## AIR

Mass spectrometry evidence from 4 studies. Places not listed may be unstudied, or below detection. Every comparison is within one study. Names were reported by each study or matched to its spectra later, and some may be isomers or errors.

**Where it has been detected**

- UOK262 cells (Homo sapiens)  1 study
- amniotic fluid (Homo sapiens)  1 study
- prostate tumor xenograft (Homo sapiens with Mus musculus)  1 study
- fetal brain (Mus musculus)  1 study
- fetal liver (Mus musculus)  1 study
- placenta (Mus musculus)  1 study